# Xxylt1 (Xyloside xylosyltransferase 1), Rattus norvegicus [D4ADL7]

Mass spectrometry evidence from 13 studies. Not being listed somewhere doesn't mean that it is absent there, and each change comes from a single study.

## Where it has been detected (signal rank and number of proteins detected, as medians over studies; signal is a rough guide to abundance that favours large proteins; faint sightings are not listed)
• INS-1E cells	#1700 of 10000 (1 study)
• R28 cells	#1200 of 4200 (1 study)
• spinal cord	#2400 of 6900 (2 studies, 990 to 3800)
• neurointermediate lobe of pituitary	#2500 of 7300 (2 studies, 2400 to 2700)
• bone marrow mesenchymal stromal cells	#2600 of 7300 (1 study)
• cultured neuronal cells	#3200 of 6300 (1 study)
• heart primordium	#3600 of 7200 (1 study)
• primitive heart tube	#4000 of 7100 (1 study)
• hippocampus	#5500 of 8900 (2 studies, 4700 to 6300)

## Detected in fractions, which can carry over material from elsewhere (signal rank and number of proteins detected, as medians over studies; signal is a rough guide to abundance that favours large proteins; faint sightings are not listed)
• INS-1E cells, membranes	#800 of 9300 (1 study)
• INS-1E cells, nucleus	#2100 of 9300 (1 study)

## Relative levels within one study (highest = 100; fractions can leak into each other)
• tumor cell spheroids 100, microvascular fragment spheroids 48, angiotumoroids 39
• fractions of INS-1E cells: membranes 100, whole 42, nucleus 34, cytoplasm 4

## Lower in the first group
• angiotumoroids of primary rat breast tumor cells co-cultured with adipose-derived microvascular fragments in low-attachment culture vs spheroids of primary rat breast tumor cells grown in low-attachment culture; angiotumoroid (tumor cells plus microvascular fragments) vs tumor cell spheroid: 2.5-fold (n=4)
• membrane-enriched fraction of rat L6 myoblast cell line differentiated into myotubes; 3 days of differentiation vs undifferentiated myoblasts: 1.3-fold (n=3)
• membrane-enriched fraction of rat L6 myoblast cell line differentiated into myotubes; 7-day myotubes vs undifferentiated myoblasts: 1.6-fold (n=3)

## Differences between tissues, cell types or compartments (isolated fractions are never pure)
• Rattus norvegicus INS-1E cells; cytoplasm vs total lysate: 14-fold lower (n=3)
• Rattus norvegicus INS-1E cells; membrane fraction vs total lysate: 2-fold higher (n=3)